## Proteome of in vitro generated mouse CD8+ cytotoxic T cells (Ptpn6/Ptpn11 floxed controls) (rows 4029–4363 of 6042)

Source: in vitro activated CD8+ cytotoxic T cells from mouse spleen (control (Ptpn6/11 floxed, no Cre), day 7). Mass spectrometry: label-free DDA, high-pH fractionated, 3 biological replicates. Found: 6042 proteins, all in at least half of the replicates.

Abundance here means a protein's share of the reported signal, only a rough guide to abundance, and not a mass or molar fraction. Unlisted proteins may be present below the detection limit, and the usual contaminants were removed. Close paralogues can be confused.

• Usp38 — 6.9 ppm
• Slc35b2 — 6.9 ppm
• Galnt2 — 6.9 ppm
• Marchf5 — 6.8 ppm
• Yipf3 — 6.8 ppm
• Usf2 — 6.8 ppm
• Fdx2 — 6.8 ppm
• Pex11b — 6.8 ppm
• Syvn1 — 6.8 ppm
• Tbc1d22a — 6.8 ppm
• Osbpl5 — 6.8 ppm
• Polr3c — 6.8 ppm
• Rabac1 — 6.8 ppm
• Mff — 6.8 ppm, seen in 2 of 3
• Eral1 — 6.8 ppm
• Acy1 — 6.8 ppm
• Lrrc7 — 6.8 ppm
• Pms1 — 6.8 ppm
• Klhl6 — 6.7 ppm
• Ahnak2 — 6.7 ppm
• Kdm5a — 6.7 ppm
• Mtco1 — 6.7 ppm, seen in 2 of 3
• Cgas — 6.7 ppm
• Gga3 — 6.7 ppm
• Snupn — 6.7 ppm
• Espl1 — 6.7 ppm
• Tex2 — 6.7 ppm
• Stap1 — 6.7 ppm
• Endog — 6.7 ppm
• Prorsd1 — 6.7 ppm, seen in 2 of 3
• Ccdc88c — 6.7 ppm
• Cdca2 — 6.7 ppm
• Polr3a — 6.7 ppm
• Arih2 — 6.7 ppm
• Cdyl2 — 6.7 ppm
• Lpcat4 — 6.7 ppm
• Exoc6 — 6.7 ppm
• Ube2a — 6.7 ppm
• Mrpl10 — 6.7 ppm
• Obi1 — 6.6 ppm
• Ndufb1 — 6.6 ppm
• Gnpat — 6.6 ppm
• Scpep1 — 6.6 ppm
• Mef2d — 6.6 ppm
• Smad4 — 6.6 ppm
• Dym — 6.6 ppm
• Ptpra — 6.6 ppm
• Wbp4 — 6.6 ppm
• Sc5d — 6.6 ppm
• Eny2 — 6.6 ppm
• Gmnn — 6.6 ppm
• Ring1 — 6.6 ppm
• Mrps28 — 6.6 ppm
• Plbd2 — 6.6 ppm
• Trip4 — 6.6 ppm
• Cks1b — 6.6 ppm
• Med11 — 6.6 ppm
• Senp6 — 6.6 ppm
• Mrps24 — 6.5 ppm
• Dyrk1a — 6.5 ppm
• Mrpl48 — 6.5 ppm
• Retreg1 — 6.5 ppm
• Vps18 — 6.5 ppm
• Ccdc167 — 6.5 ppm
• Hikeshi — 6.5 ppm
• Cfap36 — 6.5 ppm
• Vps37b — 6.4 ppm
• Tonsl — 6.4 ppm
• Nudt16 — 6.4 ppm
• Polr2k — 6.4 ppm
• Cdc20 — 6.4 ppm
• Rida — 6.4 ppm
• Tpp1 — 6.4 ppm
• Tmem70 — 6.4 ppm
• Mga — 6.4 ppm
• Sdr39u1 — 6.4 ppm
• Brat1 — 6.4 ppm
• Cdk12 — 6.4 ppm
• Clk3 — 6.4 ppm
• Egln1 — 6.4 ppm
• Tia1 — 6.4 ppm
• Crebbp — 6.4 ppm
• Akap10 — 6.3 ppm
• Ndufaf7 — 6.3 ppm
• Acot2/Acot1 — 6.3 ppm
• Brd1 — 6.3 ppm
• Map4k2 — 6.3 ppm
• Aagab — 6.3 ppm
• Pot1 — 6.3 ppm
• Zcchc9 — 6.3 ppm
• Cks2 — 6.3 ppm
• Tnik — 6.3 ppm
• Clcn3 — 6.3 ppm
• Pou2f1 — 6.3 ppm
• Hcfc2 — 6.3 ppm
• Mrpl32 — 6.2 ppm
• Guk1 — 6.2 ppm
• Bloc1s5 — 6.2 ppm
• Vma12 — 6.2 ppm
• Galnt12 — 6.2 ppm
• Phf14 — 6.2 ppm
• Cdk17 — 6.2 ppm
• Traf2 — 6.2 ppm
• Iscu — 6.2 ppm
• Slc20a1 — 6.2 ppm
• Cox15 — 6.2 ppm
• Cst7 — 6.2 ppm
• Cyth1 — 6.2 ppm
• Pip5k1a — 6.2 ppm
• Pogz — 6.2 ppm
• Clic6/Clic5 — 6.1 ppm, seen in 2 of 3
• Gcc1 — 6.1 ppm
• Znf24 — 6.1 ppm
• Fbxo6 — 6.1 ppm
• Nsmce4a — 6.1 ppm
• Dlg5 — 6.1 ppm, seen in 2 of 3
• Cbr4 — 6.1 ppm
• Map2k7 — 6.1 ppm
• Mtnd4 — 6.1 ppm
• Rmdn1 — 6.1 ppm
• Pias1 — 6.1 ppm
• Jagn1 — 6.1 ppm
• Chrac1 — 6.1 ppm
• Wwp2 — 6.1 ppm
• Tmem41b — 6.1 ppm
• Selplg — 6.1 ppm
• Nt5dc3 — 6.1 ppm
• Pvr — 6.1 ppm
• Sik3 — 6 ppm
• Hspa13 — 6 ppm
• Stard4 — 6 ppm
• Cenpc — 6 ppm
• Orc6 — 6 ppm
• Acp5 — 6 ppm
• Znf511 — 6 ppm
• Mfap3l — 6 ppm, seen in 2 of 3
• Casp9 — 6 ppm
• Asb6 — 6 ppm
• Fdft1 — 6 ppm
• Ppox — 6 ppm
• Haus8 — 6 ppm
• Lamtor4 — 6 ppm
• Myh11 — 6 ppm
• Fcf1 — 6 ppm, seen in 2 of 3
• Rab22a — 6 ppm
• Scin — 5.9 ppm
• Cdan1 — 5.9 ppm
• Spryd7 — 5.9 ppm
• Snx18 — 5.9 ppm
• Snx25 — 5.9 ppm
• Slc39a14 — 5.9 ppm
• Ppp3cc — 5.9 ppm
• Rai14 — 5.9 ppm
• Lancl1 — 5.9 ppm
• Shkbp1 — 5.9 ppm
• UPF0488 protein C8orf33 homolog (Q3U6N9) — 5.9 ppm
• Hdac6 — 5.9 ppm
• Tmem126a — 5.9 ppm
• Foxp1 — 5.9 ppm
• Ormdl2 — 5.9 ppm
• Pde4dip — 5.9 ppm
• Tmx2 — 5.9 ppm
• Bcl7b/Bcl7a — 5.9 ppm
• Acbd6 — 5.9 ppm
• Bloc1s2 — 5.9 ppm
• Rab37 — 5.9 ppm
• Parp3 — 5.9 ppm
• Ulbp1 — 5.9 ppm
• Arl6ip6 — 5.9 ppm
• Fgd3 — 5.9 ppm
• Fancd2 — 5.9 ppm
• Cfap298 — 5.8 ppm
• Acsl3 — 5.8 ppm
• Irf2bp1 — 5.8 ppm
• Fbxw11/Btrc — 5.8 ppm
• Psen1 — 5.8 ppm
• Agpat4 — 5.8 ppm
• Mapkapk5 — 5.8 ppm
• Ckap2 — 5.8 ppm
• Hscb — 5.8 ppm
• Suds3 — 5.8 ppm
• Cog8 — 5.8 ppm
• Tep1 — 5.8 ppm
• Mrpl57 — 5.8 ppm
• Manba — 5.8 ppm
• Setdb1 — 5.8 ppm
• Mfsd10 — 5.8 ppm, seen in 2 of 3
• Ifrd1 — 5.8 ppm
• Osbpl11 — 5.8 ppm
• Prcp — 5.8 ppm
• Pef1 — 5.8 ppm
• Cryzl1 — 5.8 ppm
• Dtd2 — 5.8 ppm
• Cish — 5.8 ppm
• Timm17a — 5.8 ppm
• Polr1h — 5.8 ppm
• Terf2ip — 5.7 ppm
• Atp13a3 — 5.7 ppm
• Mettl2 — 5.7 ppm
• Enpp4 — 5.7 ppm
• Med25 — 5.7 ppm
• Rnf115 — 5.7 ppm
• Yipf4 — 5.7 ppm
• Med30 — 5.7 ppm
• Ska3 — 5.7 ppm
• Bnip3 — 5.7 ppm
• Tm9sf1 — 5.7 ppm
• Alg9 — 5.7 ppm
• Cenpf — 5.7 ppm
• Tmem256 — 5.7 ppm
• Golph3l — 5.7 ppm
• Spdl1 — 5.7 ppm
• Dph6 — 5.7 ppm
• Ccdc137 — 5.7 ppm
• Tor1b — 5.7 ppm
• Tprkb — 5.6 ppm
• Mtx2 — 5.6 ppm
• Clspn — 5.6 ppm
• Tlk2 — 5.6 ppm
• Bhlhe40 — 5.6 ppm
• Derl2 — 5.6 ppm
• Ppp1r21 — 5.6 ppm
• Osbpl2 — 5.6 ppm
• Dnajc15 — 5.6 ppm
• Ppp1r11 — 5.6 ppm
• Ect2 — 5.6 ppm
• Kcnn4 — 5.6 ppm
• Daxx — 5.6 ppm
• Nr3c1 — 5.6 ppm
• Senp1 — 5.6 ppm
• Hsdl1 — 5.6 ppm
• Dph7 — 5.6 ppm
• Casp2 — 5.6 ppm
• Trac — 5.6 ppm
• Ppcs — 5.6 ppm
• Dennd1b — 5.6 ppm
• Tuba8 — 5.6 ppm
• Tle5 — 5.6 ppm
• Ufsp2 — 5.6 ppm
• Timm10 — 5.5 ppm
• Usp34 — 5.5 ppm
• Cd28 — 5.5 ppm
• Rsrc2 — 5.5 ppm
• Gnaq — 5.5 ppm
• Rsrc1 — 5.5 ppm
• Arfgap3 — 5.5 ppm
• DSCC1 — 5.5 ppm
• Eaf1 — 5.5 ppm
• Vps16 — 5.5 ppm
• Pfkfb3 — 5.5 ppm
• Commd6 — 5.5 ppm
• Ythdc2 — 5.5 ppm
• Rad1 — 5.5 ppm
• Dpp8 — 5.5 ppm
• Sp2 — 5.5 ppm
• Nktr — 5.5 ppm
• Cd226 — 5.4 ppm
• Flot2 — 5.4 ppm
• Ankrd28 — 5.4 ppm, seen in 2 of 3
• Serpinb1a — 5.4 ppm
• Rab9a — 5.4 ppm
• Hexa — 5.4 ppm
• Atpaf2 — 5.4 ppm
• Atg2b — 5.4 ppm
• Rhbdf2 — 5.4 ppm
• Bmp2k — 5.4 ppm
• Stambpl1 — 5.4 ppm
• Cd84 — 5.4 ppm
• Trim56 — 5.4 ppm
• Itm2c — 5.4 ppm, seen in 2 of 3
• Pnpo — 5.4 ppm
• Rnf214 — 5.4 ppm
• Ddx19b — 5.4 ppm
• Washc3 — 5.3 ppm
• Secisbp2 — 5.3 ppm
• Znf148 — 5.3 ppm
• Tmem263 — 5.3 ppm
• Ptgr1 — 5.3 ppm
• Mrpl27 — 5.3 ppm
• Vps33a — 5.3 ppm
• Dok1 — 5.3 ppm
• Znhit6 — 5.3 ppm
• Ak4 — 5.3 ppm
• Pbxip1 — 5.3 ppm
• Gatd1 — 5.3 ppm
• Vars2 — 5.3 ppm
• Icos — 5.3 ppm
• Map6 — 5.3 ppm
• Fhip2a — 5.3 ppm
• Timmdc1 — 5.3 ppm
• Sharpin — 5.2 ppm
• Gtf2h1 — 5.2 ppm
• Pphln1 — 5.2 ppm
• Ndufa3 — 5.2 ppm, seen in 2 of 3
• Cox6a1 — 5.2 ppm, seen in 2 of 3
• Mrtfa — 5.2 ppm
• Cep170 — 5.2 ppm
• Katnb1 — 5.2 ppm
• Prag1 — 5.2 ppm
• Rnf31 — 5.2 ppm
• Kif14 — 5.2 ppm
• Tssc4 — 5.2 ppm
• Rpp40 — 5.2 ppm
• Hsd17b8 — 5.2 ppm
• Ppip5k2 — 5.2 ppm
• Pmm1 — 5.2 ppm
• Mboat7 — 5.2 ppm
• Srpk2 — 5.2 ppm
• Pex1 — 5.2 ppm
• Fam76a — 5.2 ppm
• Pi4kb — 5.1 ppm
• Txndc15 — 5.1 ppm
• Dusp3 — 5.1 ppm
• Slc35e1 — 5.1 ppm
• Ubl3 — 5.1 ppm
• Leng8 — 5.1 ppm
• Hdac7 — 5.1 ppm
• Jup — 5.1 ppm
• Pclo — 5.1 ppm
• Pcif1 — 5.1 ppm
• Stxbp3 — 5.1 ppm
• Mau2 — 5.1 ppm
• Golga4 — 5.1 ppm
• Fam20a — 5.1 ppm
• Gcdh — 5 ppm
• Fpgs — 5 ppm
• Myo1c — 5 ppm
• MLV-related proviral Env polyprotein (P10404) — 5 ppm
• Ubxn6 — 5 ppm
• Isca2 — 5 ppm
• Mtnd1 — 5 ppm
• Phc3 — 5 ppm, seen in 2 of 3
• Trim65 — 5 ppm
• Ssbp3 — 5 ppm
• Timm29 — 5 ppm